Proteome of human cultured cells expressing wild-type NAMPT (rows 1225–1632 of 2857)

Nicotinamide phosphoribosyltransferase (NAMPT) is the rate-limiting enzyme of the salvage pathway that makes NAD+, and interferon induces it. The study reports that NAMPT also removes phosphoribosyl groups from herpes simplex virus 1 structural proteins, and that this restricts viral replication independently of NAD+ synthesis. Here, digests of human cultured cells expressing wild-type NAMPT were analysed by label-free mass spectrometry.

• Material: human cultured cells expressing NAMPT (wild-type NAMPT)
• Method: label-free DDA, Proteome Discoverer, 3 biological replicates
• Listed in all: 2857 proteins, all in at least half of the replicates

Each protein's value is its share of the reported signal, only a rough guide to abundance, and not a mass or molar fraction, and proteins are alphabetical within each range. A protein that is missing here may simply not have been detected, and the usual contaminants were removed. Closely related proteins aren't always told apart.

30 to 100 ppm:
gene,name
AATF,Protein AATF
ABCB7,"Iron-sulfur clusters transporter ABCB7, mitochondrial"
ABRACL,Costars family protein ABRACL
ACAA1,"3-ketoacyl-CoA thiolase, peroxisomal"
ACAA2,"3-ketoacyl-CoA thiolase, mitochondrial"
ACOT13,Acyl-coenzyme A thioesterase 13
ACOT9,"Acyl-coenzyme A thioesterase 9, mitochondrial"
ADPRS,ADP-ribosylhydrolase ARH3
ADSS2,Adenylosuccinate synthetase isozyme 2
AK1,Adenylate kinase isoenzyme 1
AKR1A1,Aldo-keto reductase family 1 member A1
AKR7A2,Aflatoxin B1 aldehyde reductase member 2
ALDH3A2,Aldehyde dehydrogenase family 3 member A2
ALDH4A1,"Delta-1-pyrroline-5-carboxylate dehydrogenase, mitochondrial"
ALDH6A1,"Methylmalonate-semialdehyde/malonate-semialdehyde dehydrogenase [acylating], mitochondrial"
ALG1,Chitobiosyldiphosphodolichol beta-mannosyltransferase
ALG13,UDP-N-acetylglucosamine transferase subunit ALG13
ALG5,Dolichyl-phosphate beta-glucosyltransferase
ANP32E,Acidic leucine-rich nuclear phosphoprotein 32 family member E
ANXA4,Annexin A4
AP1M1,AP-1 complex subunit mu-1
APOO,MICOS complex subunit MIC26
ARPC1A,Actin-related protein 2/3 complex subunit 1A
ARPC1B,Actin-related protein 2/3 complex subunit 1B
ARPC5,Actin-related protein 2/3 complex subunit 5
ATAD3B,ATPase family AAA domain-containing protein 3B
ATP13A1,Endoplasmic reticulum transmembrane helix translocase
ATP2B1,Plasma membrane calcium-transporting ATPase 1
ATP6V0A1,V-type proton ATPase 116 kDa subunit a 1
ATP6V0C,V-type proton ATPase 16 kDa proteolipid subunit c
ATP6V1B2,"V-type proton ATPase subunit B, brain isoform"
ATXN10,Ataxin-10
BCAS2,Pre-mRNA-splicing factor SPF27
BCCIP,BRCA2 and CDKN1A-interacting protein
BTF3,Transcription factor BTF3
BTF3L4,Transcription factor BTF3 homolog 4
BYSL,Bystin
BZW2,eIF5-mimic protein 1
C1D,Nuclear nucleic acid-binding protein C1D
CALD1,Caldesmon
CARHSP1,Calcium-regulated heat-stable protein 1
CARS1,"Cysteine--tRNA ligase, cytoplasmic"
CAT,Catalase
CBX5,Chromobox protein homolog 5
CCDC51,Mitochondrial potassium channel
CCT6B,T-complex protein 1 subunit zeta-2
CD2BP2,CD2 antigen cytoplasmic tail-binding protein 2
CD63,CD63 antigen
CDC42,Cell division control protein 42 homolog
CDK4,Cyclin-dependent kinase 4
CDK5RAP3,CDK5 regulatory subunit-associated protein 3
CHAF1A,Chromatin assembly factor 1 subunit A
CHID1,Chitinase domain-containing protein 1
CHTOP,Chromatin target of PRMT1 protein
CISD2,CDGSH iron-sulfur domain-containing protein 2
CLIC4,Chloride intracellular channel protein 4
CLINT1,Clathrin interactor 1
CLNS1A,Methylosome subunit pICln
CLPX,"ATP-dependent clpX-like chaperone, mitochondrial"
CLTB,Clathrin light chain B
CMAS,N-acylneuraminate cytidylyltransferase
CMPK1,UMP-CMP kinase
CNDP2,Cytosolic non-specific dipeptidase
CNOT1,CCR4-NOT transcription complex subunit 1
COIL,Coilin
COPG2,Coatomer subunit gamma-2
COPS5,COP9 signalosome complex subunit 5
COPS6,COP9 signalosome complex subunit 6
COPZ1,Coatomer subunit zeta-1
CORO1B,Coronin-1B
COTL1,Coactosin-like protein
COX15,Heme A synthase COX15
CPSF3,Cleavage and polyadenylation specificity factor subunit 3
CRABP2,Cellular retinoic acid-binding protein 2
CRELD2,Protein disulfide isomerase CRELD2
CRKL,Crk-like protein
CRTAP,Cartilage-associated protein
CSNK1A1,Casein kinase I isoform alpha
CSNK2A2,Casein kinase II subunit alpha'
CSNK2B,Casein kinase II subunit beta
CTNNA1,Catenin alpha-1
CTNNB1,Catenin beta-1
CTNNBL1,Beta-catenin-like protein 1
CTNND1,Catenin delta-1
CTSA,Lysosomal protective protein
CUL1,Cullin-1
CUL2,Cullin-2
CUL3,Cullin-3
CUL5,Cullin-5
CYB5A,Cytochrome b5
CYB5B,Cytochrome b5 type B
CYB5R1,NADH-cytochrome b5 reductase 1
CYFIP1,Cytoplasmic FMR1-interacting protein 1
CYRIB,CYFIP-related Rac1 interactor B
DAZAP1,DAZ-associated protein 1
DDAH1,"N(G),N(G)-dimethylarginine dimethylaminohydrolase 1"
DDX41,Probable ATP-dependent RNA helicase DDX41
DDX47,Probable ATP-dependent RNA helicase DDX47
DDX6,Probable ATP-dependent RNA helicase DDX6
DECR1,"2,4-dienoyl-CoA reductase [(3E)-enoyl-CoA-producing], mitochondrial"
DENR,Density-regulated protein
DHCR24,Delta(24)-sterol reductase
DIABLO,Diablo IAP-binding mitochondrial protein
DIAPH1,Protein diaphanous homolog 1
DNAJA3,"DnaJ homolog subfamily A member 3, mitochondrial"
DNAJC9,DnaJ homolog subfamily C member 9
DNMT1,DNA (cytosine-5)-methyltransferase 1
DNPH1,5-hydroxymethyl-dUMP N-hydrolase
DPP3,Dipeptidyl peptidase 3
DPYSL2,Dihydropyrimidinase-related protein 2
DRG1,Developmentally-regulated GTP-binding protein 1
DSG2,Desmoglein-2
DYNC1I2,Cytoplasmic dynein 1 intermediate chain 2
EDC4,Enhancer of mRNA-decapping protein 4
EFHD2,EF-hand domain-containing protein D2
EIF2A,Eukaryotic translation initiation factor 2A
EIF2B5,Translation initiation factor eIF2B subunit epsilon
EIF3J,Eukaryotic translation initiation factor 3 subunit J
EIF3K,Eukaryotic translation initiation factor 3 subunit K
EIF4A2,Eukaryotic initiation factor 4A-II
ELAC2,Zinc phosphodiesterase ELAC protein 2
ELOB,Elongin-B
ELP1,Elongator complex protein 1
ELP2,Elongator complex protein 2
EMC3,ER membrane protein complex subunit 3
EMC7,Endoplasmic reticulum membrane protein complex subunit 7
EML4,Echinoderm microtubule-associated protein-like 4
ENAH,Protein enabled homolog
ENO2,Gamma-enolase
ERG28,Ergosterol biosynthetic protein 28 homolog
ERH,Enhancer of rudimentary homolog
ETFDH,"Electron transfer flavoprotein-ubiquinone oxidoreductase, mitochondrial"
EXOSC2,Exosome complex component RRP4
EXOSC7,Exosome complex component RRP42
FAM3C,Protein FAM3C
FAM98A,Protein FAM98A
FAM98B,Protein FAM98B
FHL1,Four and a half LIM domains protein 1
FLNC,Filamin-C
FLOT1,Flotillin-1
FSCN1,Fascin
FUNDC2,FUN14 domain-containing protein 2
FXR1,RNA-binding protein FXR1
GALK1,Galactokinase
GBA1,Lysosomal acid glucosylceramidase
GEMIN4,Gem-associated protein 4
GET3,ATPase GET3
GFM1,"Elongation factor G, mitochondrial"
GFM2,"Ribosome-releasing factor 2, mitochondrial"
GLA,Alpha-galactosidase A
GNA11,Guanine nucleotide-binding protein subunit alpha-11
GNAS,Guanine nucleotide-binding protein G(s) subunit alpha isoforms XLas
GNL2,Nucleolar GTP-binding protein 2
GNS,N-acetylglucosamine-6-sulfatase
GPD1L,Glycerol-3-phosphate dehydrogenase 1-like protein
GPX1,Glutathione peroxidase 1
GSTM3,Glutathione S-transferase Mu 3
GTPBP1,GTP-binding protein 1
HAGH,"Hydroxyacylglutathione hydrolase, mitochondrial"
HCCS,Holocytochrome c-type synthase
HDGFL2,Hepatoma-derived growth factor-related protein 2
HEBP2,Heme-binding protein 2
HEXA,Beta-hexosaminidase subunit alpha
HINT2,Adenosine 5'-monophosphoramidase HINT2
HMBS,Porphobilinogen deaminase
HMGCL,"Hydroxymethylglutaryl-CoA lyase, mitochondrial"
HMGCS1,"Hydroxymethylglutaryl-CoA synthase, cytoplasmic"
HMGN5,High mobility group nucleosome-binding domain-containing protein 5
HNRNPUL1,Heterogeneous nuclear ribonucleoprotein U-like protein 1
IDE,Insulin-degrading enzyme
IGF2BP2,Insulin-like growth factor 2 mRNA-binding protein 2
ILKAP,Integrin-linked kinase-associated serine/threonine phosphatase 2C
IMPA1,Inositol monophosphatase 1
INA,Alpha-internexin
IPO4,Importin-4
IPO9,Importin-9
IRGQ,Immunity-related GTPase family Q protein
ISOC1,Isochorismatase domain-containing protein 1
JUP,Junction plakoglobin
KDELR1,ER lumen protein-retaining receptor 1
KLC1,Kinesin light chain 1
KRT8,"Keratin, type II cytoskeletal 8"
LAMTOR1,Ragulator complex protein LAMTOR1
LARP7,La-related protein 7
LCLAT1,Lysocardiolipin acyltransferase 1
LEO1,RNA polymerase-associated protein LEO1
LGALS3,Galectin-3
LIG3,DNA ligase 3
LPCAT1,Lysophosphatidylcholine acyltransferase 1
LRPAP1,Alpha-2-macroglobulin receptor-associated protein
LSM4,U6 snRNA-associated Sm-like protein LSm4
LSM8,U6 snRNA-associated Sm-like protein LSm8
LYPLA1,Acyl-protein thioesterase 1
LZTFL1,Leucine zipper transcription factor-like protein 1
MAD2L1,Mitotic spindle assembly checkpoint protein MAD2A
MAP2K2,Dual specificity mitogen-activated protein kinase kinase 2
MAPK1,Mitogen-activated protein kinase 1
MAPRE2,Microtubule-associated protein RP/EB family member 2
MARK2,Serine/threonine-protein kinase MARK2
MAVS,Mitochondrial antiviral-signaling protein
MGME1,Mitochondrial genome maintenance exonuclease 1
MGST3,"Glutathione S-transferase 3, mitochondrial"
MIA3,Transport and Golgi organization protein 1 homolog
MKI67,Proliferation marker protein Ki-67
MMGT1,ER membrane protein complex subunit 5
MRM3,"rRNA methyltransferase 3, mitochondrial"
MRPL1,Large ribosomal subunit protein uL1m
MRPL11,Large ribosomal subunit protein uL11m
MRPL19,Large ribosomal subunit protein bL19m
MRPL37,Large ribosomal subunit protein mL37
MRPL39,Large ribosomal subunit protein mL39
MRPL43,Large ribosomal subunit protein mL43
MRPL46,Large ribosomal subunit protein mL46
MRPL58,Large ribosomal subunit protein mL62
MRPS2,Small ribosomal subunit protein uS2m
MRPS28,Small ribosomal subunit protein bS1m
MRPS34,Small ribosomal subunit protein mS34
MTA1,Metastasis-associated protein MTA1
MTAP,S-methyl-5'-thioadenosine phosphorylase
MTCH1,Mitochondrial carrier homolog 1
MTHFD2,"Bifunctional methylenetetrahydrofolate dehydrogenase/cyclohydrolase, mitochondrial"
MTX2,Metaxin-2
MYG1,MYG1 exonuclease
MYO6,Unconventional myosin-VI
NAA50,N-alpha-acetyltransferase 50
NAE1,NEDD8-activating enzyme E1 regulatory subunit
NAPA,Alpha-soluble NSF attachment protein
NCSTN,Nicastrin
NDC1,Nucleoporin NDC1
NDRG1,Protein NDRG1
NDUFAF4,NADH dehydrogenase [ubiquinone] 1 alpha subcomplex assembly factor 4
NDUFB10,NADH dehydrogenase [ubiquinone] 1 beta subcomplex subunit 10
NDUFC2,NADH dehydrogenase [ubiquinone] 1 subunit C2
NDUFV2,"NADH dehydrogenase [ubiquinone] flavoprotein 2, mitochondrial"
NFS1,Cysteine desulfurase
NIP7,60S ribosome subunit biogenesis protein NIP7 homolog
NIT2,Omega-amidase NIT2
NME3,Nucleoside diphosphate kinase 3
NOL11,Nucleolar protein 11
NOM1,Nucleolar MIF4G domain-containing protein 1
NOP14,Nucleolar protein 14
NRAS,GTPase NRas
NT5DC1,5'-nucleotidase domain-containing protein 1
NTPCR,Cancer-related nucleoside-triphosphatase
NUCB2,Nucleobindin-2
NUP153,Nuclear pore complex protein Nup153
NUP160,Nuclear pore complex protein Nup160
NUP35,Nucleoporin NUP35
NUP50,Nuclear pore complex protein Nup50
NUP54,Nucleoporin p54
NUP85,Nuclear pore complex protein Nup85
OGDH,2-oxoglutarate dehydrogenase complex component E1
OSBP,Oxysterol-binding protein 1
OXSR1,Serine/threonine-protein kinase OSR1
PABPN1,Polyadenylate-binding protein 2
PAK2,Serine/threonine-protein kinase PAK 2
PBDC1,Protein PBDC1
PCK2,"Phosphoenolpyruvate carboxykinase [GTP], mitochondrial"
PDCD10,Programmed cell death protein 10
PDE12,"2',5'-phosphodiesterase 12"
PDHX,"Pyruvate dehydrogenase protein X component, mitochondrial"
PDLIM1,PDZ and LIM domain protein 1
PELO,Protein pelota homolog
PEPD,Xaa-Pro dipeptidase
PEX14,Peroxisomal membrane protein PEX14
PFN2,Profilin-2
PGM3,Phosphoacetylglucosamine mutase
PGP,Glycerol-3-phosphate phosphatase
PLOD1,"Procollagen-lysine,2-oxoglutarate 5-dioxygenase 1"
PNPO,Pyridoxine-5'-phosphate oxidase
POLDIP2,Polymerase delta-interacting protein 2
POP1,Ribonucleases P/MRP protein subunit POP1
PPIL4,Peptidyl-prolyl cis-trans isomerase-like 4
PPME1,Protein phosphatase methylesterase 1
PPP1R7,Protein phosphatase 1 regulatory subunit 7
PPP2CB,Serine/threonine-protein phosphatase 2A catalytic subunit beta isoform
PPP2R2A,Serine/threonine-protein phosphatase 2A 55 kDa regulatory subunit B alpha isoform
PRKACA,cAMP-dependent protein kinase catalytic subunit alpha
PRMT3,Protein arginine N-methyltransferase 3
PRPF4,U4/U6 small nuclear ribonucleoprotein Prp4
PRRC1,Protein PRRC1
PSME1,Proteasome activator complex subunit 1
PSME2,Proteasome activator complex subunit 2
PSMF1,Proteasome inhibitor PI31 subunit
PSMG2,Proteasome assembly chaperone 2
PTGES2,Prostaglandin E synthase 2
PTPN11,Tyrosine-protein phosphatase non-receptor type 11
PTRH2,"Peptidyl-tRNA hydrolase 2, mitochondrial"
PUM3,Pumilio homolog 3
PYGB,"Glycogen phosphorylase, brain form"
QPRT,Nicotinate-nucleotide pyrophosphorylase [carboxylating]
RAB24,Ras-related protein Rab-24
RAB4A,Ras-related protein Rab-4A
RAD21,Double-strand-break repair protein rad21 homolog
RAE1,mRNA export factor RAE1
RANBP3,Ran-binding protein 3
RBM12B,RNA-binding protein 12B
RBM3,RNA-binding protein 3
RBM34,RNA-binding protein 34
RER1,Protein RER1
REXO2,"Oligoribonuclease, mitochondrial"
RFC1,Replication factor C subunit 1
RIF1,Telomere-associated protein RIF1
RMDN3,Regulator of microtubule dynamics protein 3
RNF20,E3 ubiquitin-protein ligase BRE1A
RNF40,E3 ubiquitin-protein ligase BRE1B
RNPEP,Aminopeptidase B
RO60,RNA-binding protein RO60
RPL7L1,Ribosomal protein uL30-like
RPRD1A,Regulation of nuclear pre-mRNA domain-containing protein 1A
RPS6KA3,Ribosomal protein S6 kinase alpha-3
RTCA,RNA 3'-terminal phosphate cyclase
S100A11,Protein S100-A11
SCAMP3,Secretory carrier-associated membrane protein 3
SCARB2,Lysosome membrane protein 2
SCO1,"Protein SCO1 homolog, mitochondrial"
SEC11A,Signal peptidase complex catalytic subunit SEC11A
SEC23IP,SEC23-interacting protein
SEC62,Translocation protein SEC62
SEH1L,Nucleoporin SEH1
SERPINB1,Leukocyte elastase inhibitor
SF3B6,Splicing factor 3B subunit 6
SGPL1,Sphingosine-1-phosphate lyase 1
SGTA,Small glutamine-rich tetratricopeptide repeat-containing protein alpha
SH3GL1,Endophilin-A2
SKIC8,Superkiller complex protein 8
SLC25A10,Mitochondrial dicarboxylate carrier
SLC25A12,"Electrogenic aspartate/glutamate antiporter SLC25A12, mitochondrial"
SLC3A2,Amino acid transporter heavy chain SLC3A2
SLIRP,"SRA stem-loop-interacting RNA-binding protein, mitochondrial"
SMAP,Small acidic protein
SMARCC2,SWI/SNF complex subunit SMARCC2
SMN1,Survival motor neuron protein
SNRNP40,U5 small nuclear ribonucleoprotein 40 kDa protein
SNW1,SNW domain-containing protein 1
SNX3,Sorting nexin-3
SNX5,Sorting nexin-5
SNX6,Sorting nexin-6
SPOUT1,28S rRNA (uridine-N(3))-methyltransferase
SRSF11,Serine/arginine-rich splicing factor 11
STAG2,Cohesin subunit SA-2
STAU1,Double-stranded RNA-binding protein Staufen homolog 1
STT3B,Dolichyl-diphosphooligosaccharide--protein glycosyltransferase subunit STT3B
STX4,Syntaxin-4
SUCLA2,"Succinate--CoA ligase [ADP-forming] subunit beta, mitochondrial"
SUGT1,Protein SGT1 homolog
SUMF2,Inactive C-alpha-formylglycine-generating enzyme 2
SUPT5H,Transcription elongation factor SPT5
TACO1,Translational activator of cytochrome c oxidase 1
TBL2,Transducin beta-like protein 2
TEX10,Testis-expressed protein 10
TFAM,"Transcription factor A, mitochondrial"
TFB2M,"Dimethyladenosine transferase 2, mitochondrial"
TFIP11,Tuftelin-interacting protein 11
THOC2,THO complex subunit 2
THOP1,Thimet oligopeptidase
TIMM50,Mitochondrial import inner membrane translocase subunit TIM50
TIPRL,TIP41-like protein
TM9SF3,Transmembrane 9 superfamily member 3
TM9SF4,Transmembrane 9 superfamily member 4
TMCO1,Calcium load-activated calcium channel
TMED1,Transmembrane emp24 domain-containing protein 1
TMED4,Transmembrane emp24 domain-containing protein 4
TMED5,Transmembrane emp24 domain-containing protein 5
TMEM14C,Transmembrane protein 14C
TMEM214,Transmembrane protein 214
TMEM65,Transmembrane protein 65
TMX2,Thioredoxin-related transmembrane protein 2
TOR1AIP1,Torsin-1A-interacting protein 1
TRIP13,Pachytene checkpoint protein 2 homolog
TRMT1L,tRNA (guanine(27)-N(2))-dimethyltransferase
TSNAX,Translin-associated protein X
TSR1,Pre-rRNA-processing protein TSR1 homolog
TST,Thiosulfate sulfurtransferase
TUBB2B,Tubulin beta-2B chain
TWF2,Twinfilin-2
TXNDC17,Thioredoxin domain-containing protein 17
TXNL1,Thioredoxin-like protein 1
U2SURP,U2 snRNP-associated SURP motif-containing protein
UBA6,Ubiquitin-like modifier-activating enzyme 6
UBE2NL,Putative ubiquitin-conjugating enzyme E2 N-like
UBR4,E3 ubiquitin-protein ligase UBR4
UBXN1,UBX domain-containing protein 1
UNC45A,Protein unc-45 homolog A
USP14,Ubiquitin carboxyl-terminal hydrolase 14
USP39,Ubiquitin carboxyl-terminal hydrolase 39
UTP15,U3 small nucleolar RNA-associated protein 15 homolog
UTP18,U3 small nucleolar RNA-associated protein 18 homolog
UTP4,U3 small nucleolar RNA-associated protein 4 homolog
VAMP2,Vesicle-associated membrane protein 2
VAMP7,Vesicle-associated membrane protein 7
VAPA,Vesicle-associated membrane protein-associated protein A
VMA21,Vacuolar ATPase assembly integral membrane protein VMA21
VPS26A,Vacuolar protein sorting-associated protein 26A
VPS29,Vacuolar protein sorting-associated protein 29
VTA1,Vacuolar protein sorting-associated protein VTA1 homolog
WDR18,WD repeat-containing protein 18
WDR43,WD repeat-containing protein 43
WDR46,WD repeat-containing protein 46
WDR75,WD repeat-containing protein 75
WDR77,Methylosome protein WDR77
XPNPEP1,Xaa-Pro aminopeptidase 1
XPO5,Exportin-5
XPO7,Exportin-7
XPOT,Exportin-T
YBX3,Y-box-binding protein 3
YKT6,Synaptobrevin homolog YKT6
ZRANB2,Zinc finger Ran-binding domain-containing protein 2